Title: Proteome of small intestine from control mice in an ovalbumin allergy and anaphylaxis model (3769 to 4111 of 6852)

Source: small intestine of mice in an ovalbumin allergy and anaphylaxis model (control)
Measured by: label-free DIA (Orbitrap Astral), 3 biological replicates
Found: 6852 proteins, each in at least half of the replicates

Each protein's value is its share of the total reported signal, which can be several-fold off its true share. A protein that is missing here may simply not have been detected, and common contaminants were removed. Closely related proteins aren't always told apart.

{"gene": "Pus7", "abundance (ppm)": 30}
{"gene": "Cpsf3", "abundance (ppm)": 30}
{"gene": "Oard1", "abundance (ppm)": 30}
{"gene": "Iscu", "abundance (ppm)": 30}
{"gene": "Hbs1l", "abundance (ppm)": 30}
{"gene": "Creb1", "abundance (ppm)": 30}
{"gene": "Abcf3", "abundance (ppm)": 30}
{"gene": "Ptprk", "abundance (ppm)": 30}
{"gene": "Vrk3", "abundance (ppm)": 30}
{"gene": "Cldn4", "abundance (ppm)": 30}
{"gene": "Arap1", "abundance (ppm)": 30}
{"gene": "Kpna2", "abundance (ppm)": 30}
{"gene": "Smarcb1", "abundance (ppm)": 30}
{"gene": "Znf622", "abundance (ppm)": 30}
{"gene": "Ncbp1", "abundance (ppm)": 30}
{"gene": "Ube2r2", "abundance (ppm)": 30}
{"gene": "Tmtc3", "abundance (ppm)": 30}
{"gene": "Mrps2", "abundance (ppm)": 30}
{"gene": "Sdcbp", "abundance (ppm)": 30}
{"gene": "Sema4d", "abundance (ppm)": 30}
{"gene": "Rfc5", "abundance (ppm)": 30}
{"gene": "Bag5", "abundance (ppm)": 30}
{"gene": "Exoc2", "abundance (ppm)": 30}
{"gene": "Pxdn", "abundance (ppm)": 30}
{"gene": "Ivns1abp", "abundance (ppm)": 30}
{"gene": "Cldn15", "abundance (ppm)": 30}
{"gene": "Nudt7", "abundance (ppm)": 30}
{"gene": "Mon2", "abundance (ppm)": 30}
{"gene": "Cops7b", "abundance (ppm)": 30}
{"gene": "Clpb", "abundance (ppm)": 30}
{"gene": "Rab17", "abundance (ppm)": 30}
{"gene": "Tmprss4", "abundance (ppm)": 30}
{"gene": "Hpf1", "abundance (ppm)": 30}
{"gene": "Hook1", "abundance (ppm)": 30}
{"gene": "Ubr5", "abundance (ppm)": 30}
{"gene": "Lias", "abundance (ppm)": 30}
{"gene": "Chka", "abundance (ppm)": 30}
{"gene": "Ca8", "abundance (ppm)": 29}
{"gene": "Vps13a", "abundance (ppm)": 29}
{"gene": "Ggh", "abundance (ppm)": 29}
{"gene": "Ctps2", "abundance (ppm)": 29}
{"gene": "Emg1", "abundance (ppm)": 29}
{"gene": "Scyl2", "abundance (ppm)": 29}
{"gene": "Fam114a2", "abundance (ppm)": 29}
{"gene": "Acyp2", "abundance (ppm)": 29}
{"gene": "Dip2b", "abundance (ppm)": 29}
{"gene": "Gramd2b", "abundance (ppm)": 29}
{"gene": "Nmes1", "abundance (ppm)": 29}
{"gene": "Nars2", "abundance (ppm)": 29}
{"gene": "Lrrc40", "abundance (ppm)": 29}
{"gene": "Lsg1", "abundance (ppm)": 29}
{"gene": "Brix1", "abundance (ppm)": 29}
{"gene": "Myo1b", "abundance (ppm)": 29}
{"gene": "Marchf5", "abundance (ppm)": 29}
{"gene": "Aktip", "abundance (ppm)": 29}
{"gene": "Nup50", "abundance (ppm)": 29}
{"gene": "Rnase4", "abundance (ppm)": 29}
{"gene": "Msh6", "abundance (ppm)": 29}
{"gene": "Wls", "abundance (ppm)": 29}
{"gene": "Pwp2", "abundance (ppm)": 29}
{"gene": "Rbm25", "abundance (ppm)": 29}
{"gene": "Prim2", "abundance (ppm)": 29}
{"gene": "Lgalsl", "abundance (ppm)": 29}
{"gene": "Rnf20", "abundance (ppm)": 29}
{"gene": "Slc35a2", "abundance (ppm)": 29}
{"gene": "Cnpy4", "abundance (ppm)": 29}
{"gene": "Slc28a1", "abundance (ppm)": 29}
{"gene": "Pof1b", "abundance (ppm)": 29}
{"gene": "Smpd4", "abundance (ppm)": 29}
{"gene": "Cdk5", "abundance (ppm)": 29}
{"gene": "Pik3c2a", "abundance (ppm)": 29}
{"gene": "Hectd1", "abundance (ppm)": 29}
{"gene": "Mif4gd", "abundance (ppm)": 29}
{"gene": "Sytl1", "abundance (ppm)": 29}
{"gene": "Ifi27l2b", "abundance (ppm)": 29}
{"gene": "Pctp", "abundance (ppm)": 29}
{"gene": "Clic6", "abundance (ppm)": 29}
{"gene": "Cpsf2", "abundance (ppm)": 29}
{"gene": "Xpot", "abundance (ppm)": 29}
{"gene": "Ndufaf4", "abundance (ppm)": 29}
{"gene": "Pbx1", "abundance (ppm)": 29}
{"gene": "Ubqln4", "abundance (ppm)": 29}
{"gene": "Cit", "abundance (ppm)": 29}
{"gene": "Mfge8", "abundance (ppm)": 29}
{"gene": "Cnnm3", "abundance (ppm)": 29}
{"gene": "Hsdl1", "abundance (ppm)": 29}
{"gene": "Qpctl", "abundance (ppm)": 29}
{"gene": "Ankrd13a", "abundance (ppm)": 29}
{"gene": "Chl1", "abundance (ppm)": 29}
{"gene": "Pde1b", "abundance (ppm)": 29}
{"gene": "Ctcf", "abundance (ppm)": 29}
{"gene": "Pde9a", "abundance (ppm)": 29}
{"gene": "Itgb7", "abundance (ppm)": 29}
{"gene": "Pnpla6", "abundance (ppm)": 29}
{"gene": "Tdrd7", "abundance (ppm)": 29}
{"gene": "Ear1", "abundance (ppm)": 29}
{"gene": "Tmem87b", "abundance (ppm)": 29}
{"gene": "Dcun1d1", "abundance (ppm)": 29}
{"gene": "Mpeg1", "abundance (ppm)": 29}
{"gene": "Rtf1", "abundance (ppm)": 29}
{"gene": "Galns", "abundance (ppm)": 29}
{"gene": "Tmem165", "abundance (ppm)": 29}
{"gene": "Txnip", "abundance (ppm)": 29}
{"gene": "Luc7l", "abundance (ppm)": 29}
{"gene": "Zyg11b", "abundance (ppm)": 29}
{"gene": "Shpk", "abundance (ppm)": 29}
{"gene": "Pten", "abundance (ppm)": 29}
{"gene": "Sap18", "abundance (ppm)": 29}
{"gene": "Sipa1l3", "abundance (ppm)": 29}
{"gene": "Gsk3a", "abundance (ppm)": 29}
{"gene": "Trmt5", "abundance (ppm)": 29}
{"gene": "Rusf1", "abundance (ppm)": 29}
{"gene": "Rras2", "abundance (ppm)": 29}
{"gene": "Irf3", "abundance (ppm)": 29}
{"gene": "Mst1r", "abundance (ppm)": 29}
{"gene": "Ercc3", "abundance (ppm)": 29}
{"gene": "Rrp1b", "abundance (ppm)": 29}
{"gene": "Ighg1", "abundance (ppm)": 29}
{"gene": "Rabep2", "abundance (ppm)": 29}
{"gene": "Xab2", "abundance (ppm)": 29}
{"gene": "Rhof", "abundance (ppm)": 29}
{"gene": "Cwc27", "abundance (ppm)": 29}
{"gene": "Hsd11b2", "abundance (ppm)": 29}
{"gene": "Pgap1", "abundance (ppm)": 29}
{"gene": "Ipo9", "abundance (ppm)": 29}
{"gene": "Tfb1m", "abundance (ppm)": 28}
{"gene": "Ppp2r5c", "abundance (ppm)": 28}
{"gene": "Slc8a1", "abundance (ppm)": 28}
{"gene": "Cmc2", "abundance (ppm)": 28}
{"gene": "Vcpip1", "abundance (ppm)": 28}
{"gene": "Cc2d1a", "abundance (ppm)": 28}
{"gene": "Atp1a2", "abundance (ppm)": 28}
{"gene": "Nadk", "abundance (ppm)": 28}
{"gene": "Baz1a", "abundance (ppm)": 28}
{"gene": "Hddc2", "abundance (ppm)": 28}
{"gene": "Fscn1", "abundance (ppm)": 28}
{"gene": "Mtmr2", "abundance (ppm)": 28}
{"gene": "Vps51", "abundance (ppm)": 28}
{"gene": "Gtf2f2", "abundance (ppm)": 28}
{"gene": "Glipr2", "abundance (ppm)": 28}
{"gene": "Mapkapk2", "abundance (ppm)": 28}
{"gene": "Rab32", "abundance (ppm)": 28}
{"gene": "Ikbip", "abundance (ppm)": 28}
{"gene": "Angel2", "abundance (ppm)": 28}
{"gene": "Skic3", "abundance (ppm)": 28}
{"gene": "Ndrg2", "abundance (ppm)": 28}
{"gene": "Pde4dip", "abundance (ppm)": 28}
{"gene": "mt-Nd2", "abundance (ppm)": 28}
{"gene": "Ppp1r12c", "abundance (ppm)": 28}
{"gene": "Thyn1", "abundance (ppm)": 28}
{"gene": "Abhd10", "abundance (ppm)": 28}
{"gene": "Itgal", "abundance (ppm)": 28}
{"gene": "Tcp11l2", "abundance (ppm)": 28}
{"gene": "Slc9a1", "abundance (ppm)": 28}
{"gene": "Alg9", "abundance (ppm)": 28}
{"gene": "Nlrc4", "abundance (ppm)": 28}
{"gene": "Tango2", "abundance (ppm)": 28}
{"gene": "Nubp1", "abundance (ppm)": 28}
{"gene": "Slco2a1", "abundance (ppm)": 28}
{"gene": "Gpcpd1", "abundance (ppm)": 28}
{"gene": "Pigk", "abundance (ppm)": 28}
{"gene": "Plxna4", "abundance (ppm)": 28}
{"gene": "Fars2", "abundance (ppm)": 28}
{"gene": "Hfe", "abundance (ppm)": 28}
{"gene": "Ankmy2", "abundance (ppm)": 28}
{"gene": "Naa40", "abundance (ppm)": 28}
{"gene": "Rabl3", "abundance (ppm)": 28}
{"gene": "Ptrhd1", "abundance (ppm)": 28}
{"gene": "Rbks", "abundance (ppm)": 28}
{"gene": "Aplp2", "abundance (ppm)": 28}
{"gene": "Gabpa", "abundance (ppm)": 28}
{"gene": "Dnajc2", "abundance (ppm)": 28}
{"gene": "Cdk4", "abundance (ppm)": 28}
{"gene": "Ngly1", "abundance (ppm)": 28}
{"gene": "Lrrfip1", "abundance (ppm)": 28}
{"gene": "Dqx1", "abundance (ppm)": 28}
{"gene": "Fdxr", "abundance (ppm)": 28}
{"gene": "Inpp5d", "abundance (ppm)": 28}
{"gene": "Atp1a4", "abundance (ppm)": 28}
{"gene": "Urm1", "abundance (ppm)": 28}
{"gene": "Tut7", "abundance (ppm)": 28}
{"gene": "Dcaf1", "abundance (ppm)": 28}
{"gene": "Agpat5", "abundance (ppm)": 28}
{"gene": "Gatm", "abundance (ppm)": 28}
{"gene": "Abhd16a", "abundance (ppm)": 28}
{"gene": "Dnajc19", "abundance (ppm)": 28}
{"gene": "Cdc73", "abundance (ppm)": 28}
{"gene": "Ctsl", "abundance (ppm)": 28}
{"gene": "Rwdd1", "abundance (ppm)": 28}
{"gene": "Galnt2", "abundance (ppm)": 28}
{"gene": "Abca3", "abundance (ppm)": 28}
{"gene": "Syngr1", "abundance (ppm)": 28}
{"gene": "Nt5dc1", "abundance (ppm)": 28}
{"gene": "Wdr18", "abundance (ppm)": 28}
{"gene": "Hk3", "abundance (ppm)": 28}
{"gene": "Ubl4a", "abundance (ppm)": 28}
{"gene": "Commd7", "abundance (ppm)": 28}
{"gene": "Ppox", "abundance (ppm)": 28}
{"gene": "Wdr45", "abundance (ppm)": 28}
{"gene": "Coq5", "abundance (ppm)": 28}
{"gene": "Myom1", "abundance (ppm)": 28}
{"gene": "Foxk1", "abundance (ppm)": 28}
{"gene": "Liph", "abundance (ppm)": 28}
{"gene": "Slc5a8", "abundance (ppm)": 28}
{"gene": "Cers4", "abundance (ppm)": 28}
{"gene": "Dock2", "abundance (ppm)": 28}
{"gene": "Pdap1", "abundance (ppm)": 28}
{"gene": "Bcap29", "abundance (ppm)": 27}
{"gene": "Setd7", "abundance (ppm)": 27}
{"gene": "Mtfp1", "abundance (ppm)": 27}
{"gene": "Prkar2b", "abundance (ppm)": 27}
{"gene": "Pglyrp1", "abundance (ppm)": 27}
{"gene": "Isca2", "abundance (ppm)": 27}
{"gene": "Rpp40", "abundance (ppm)": 27}
{"gene": "Aqp11", "abundance (ppm)": 27}
{"gene": "Malrd1", "abundance (ppm)": 27}
{"gene": "Duoxa2", "abundance (ppm)": 27}
{"gene": "Gtf3c4", "abundance (ppm)": 27}
{"gene": "Nenf", "abundance (ppm)": 27}
{"gene": "Mcpt1", "abundance (ppm)": 27}
{"gene": "Rrp9", "abundance (ppm)": 27}
{"gene": "Cdkn2aip", "abundance (ppm)": 27}
{"gene": "Cog4", "abundance (ppm)": 27}
{"gene": "Nmnat1", "abundance (ppm)": 27}
{"gene": "Qsox2", "abundance (ppm)": 27}
{"gene": "Tram2", "abundance (ppm)": 27}
{"gene": "Mecp2", "abundance (ppm)": 27}
{"gene": "Coq6", "abundance (ppm)": 27}
{"gene": "Helz2", "abundance (ppm)": 27}
{"gene": "Dhrs3", "abundance (ppm)": 27}
{"gene": "Bcl2l1", "abundance (ppm)": 27}
{"gene": "Trim26", "abundance (ppm)": 27}
{"gene": "Cd163", "abundance (ppm)": 27}
{"gene": "Gcc2", "abundance (ppm)": 27}
{"gene": "C8a", "abundance (ppm)": 27}
{"gene": "Sh3gl2", "abundance (ppm)": 27}
{"gene": "Stx5", "abundance (ppm)": 27}
{"gene": "Prune1", "abundance (ppm)": 27}
{"gene": "Tmem41b", "abundance (ppm)": 27}
{"gene": "Brd4", "abundance (ppm)": 27}
{"gene": "Paox", "abundance (ppm)": 27}
{"gene": "Praf2", "abundance (ppm)": 27}
{"gene": "Pex16", "abundance (ppm)": 27}
{"gene": "Pex7", "abundance (ppm)": 27}
{"gene": "Slc11a2", "abundance (ppm)": 27}
{"gene": "Rrs1", "abundance (ppm)": 27}
{"gene": "Prorp", "abundance (ppm)": 27}
{"gene": "Trmt112", "abundance (ppm)": 27}
{"gene": "Pip4p1", "abundance (ppm)": 27}
{"gene": "Prkci", "abundance (ppm)": 27}
{"gene": "Mrpl16", "abundance (ppm)": 27}
{"gene": "Grwd1", "abundance (ppm)": 27}
{"gene": "Oxa1l", "abundance (ppm)": 27}
{"gene": "Cobll1", "abundance (ppm)": 27}
{"gene": "Ciao2b", "abundance (ppm)": 27}
{"gene": "Rcbtb1", "abundance (ppm)": 27}
{"gene": "Pbxip1", "abundance (ppm)": 27}
{"gene": "Ear2", "abundance (ppm)": 27}
{"gene": "Nudcd3", "abundance (ppm)": 27}
{"gene": "Nt5c2", "abundance (ppm)": 27}
{"gene": "P03987", "abundance (ppm)": 27}
{"gene": "Arl6ip1", "abundance (ppm)": 27}
{"gene": "Fcgr2", "abundance (ppm)": 27}
{"gene": "Sirt5", "abundance (ppm)": 27}
{"gene": "Tmem65", "abundance (ppm)": 27}
{"gene": "Gla", "abundance (ppm)": 27}
{"gene": "Timm8b", "abundance (ppm)": 27}
{"gene": "Phykpl", "abundance (ppm)": 27}
{"gene": "Vps33a", "abundance (ppm)": 27}
{"gene": "Polr1d", "abundance (ppm)": 27}
{"gene": "Stau1", "abundance (ppm)": 27}
{"gene": "Trim12a", "abundance (ppm)": 27}
{"gene": "Trim16", "abundance (ppm)": 27}
{"gene": "Dpysl5", "abundance (ppm)": 27}
{"gene": "Cdc123", "abundance (ppm)": 27}
{"gene": "C2cd2l", "abundance (ppm)": 27}
{"gene": "Bckdha", "abundance (ppm)": 27}
{"gene": "Arhgef6", "abundance (ppm)": 27}
{"gene": "Oasl1", "abundance (ppm)": 27}
{"gene": "Rbm12", "abundance (ppm)": 27}
{"gene": "Plek", "abundance (ppm)": 27}
{"gene": "Noc2l", "abundance (ppm)": 27}
{"gene": "Icam1", "abundance (ppm)": 27}
{"gene": "Kctd10", "abundance (ppm)": 27}
{"gene": "Tars3", "abundance (ppm)": 27}
{"gene": "Tcaf2", "abundance (ppm)": 27}
{"gene": "Ptges", "abundance (ppm)": 27}
{"gene": "Ubxn1", "abundance (ppm)": 27}
{"gene": "Arhgap12", "abundance (ppm)": 27}
{"gene": "Lsm5", "abundance (ppm)": 27}
{"gene": "Ascc3", "abundance (ppm)": 27}
{"gene": "Dhx30", "abundance (ppm)": 27}
{"gene": "C9", "abundance (ppm)": 27}
{"gene": "Rabl6", "abundance (ppm)": 27}
{"gene": "Usp48", "abundance (ppm)": 27}
{"gene": "Cgref1", "abundance (ppm)": 27}
{"gene": "Nts", "abundance (ppm)": 27}
{"gene": "Abhd11", "abundance (ppm)": 27}
{"gene": "Arid1a", "abundance (ppm)": 27}
{"gene": "Trim65", "abundance (ppm)": 27}
{"gene": "Fxyd3", "abundance (ppm)": 27}
{"gene": "Dnajb5", "abundance (ppm)": 27}
{"gene": "Ano9", "abundance (ppm)": 27}
{"gene": "Wdr46", "abundance (ppm)": 27}
{"gene": "Lmtk2", "abundance (ppm)": 27}
{"gene": "Trmt11", "abundance (ppm)": 27}
{"gene": "Qki", "abundance (ppm)": 27}
{"gene": "Eed", "abundance (ppm)": 26}
{"gene": "Commd8", "abundance (ppm)": 26}
{"gene": "Dis3l2", "abundance (ppm)": 26}
{"gene": "Mbd2", "abundance (ppm)": 26}
{"gene": "Ythdc2", "abundance (ppm)": 26}
{"gene": "Gemin5", "abundance (ppm)": 26}
{"gene": "Slc27a1", "abundance (ppm)": 26}
{"gene": "Mff", "abundance (ppm)": 26}
{"gene": "Dab2ip", "abundance (ppm)": 26}
{"gene": "Adipoq", "abundance (ppm)": 26}
{"gene": "Exosc3", "abundance (ppm)": 26}
{"gene": "Sigirr", "abundance (ppm)": 26}
{"gene": "Ube2l6", "abundance (ppm)": 26}
{"gene": "Ube2h", "abundance (ppm)": 26}
{"gene": "Golga5", "abundance (ppm)": 26}
{"gene": "P01787", "abundance (ppm)": 26}
{"gene": "Rsl1d1", "abundance (ppm)": 26}
{"gene": "Rpp38", "abundance (ppm)": 26}
{"gene": "Rabgef1", "abundance (ppm)": 26}
{"gene": "Naa35", "abundance (ppm)": 26}
{"gene": "Ubac1", "abundance (ppm)": 26}
{"gene": "Plrg1", "abundance (ppm)": 26}
{"gene": "Selenoo", "abundance (ppm)": 26}
{"gene": "Mier1", "abundance (ppm)": 26}
{"gene": "Fmo1", "abundance (ppm)": 26}
{"gene": "Rfc3", "abundance (ppm)": 26}
{"gene": "Sun1", "abundance (ppm)": 26}
{"gene": "Snap23", "abundance (ppm)": 26}
{"gene": "Gbp6", "abundance (ppm)": 26}
{"gene": "Gpc4", "abundance (ppm)": 26}
{"gene": "Elmo3", "abundance (ppm)": 26}
{"gene": "Pomgnt1", "abundance (ppm)": 26}
{"gene": "Bud31", "abundance (ppm)": 26}
{"gene": "Acsl3", "abundance (ppm)": 26}
{"gene": "Commd9", "abundance (ppm)": 26}
{"gene": "Samd9l", "abundance (ppm)": 26}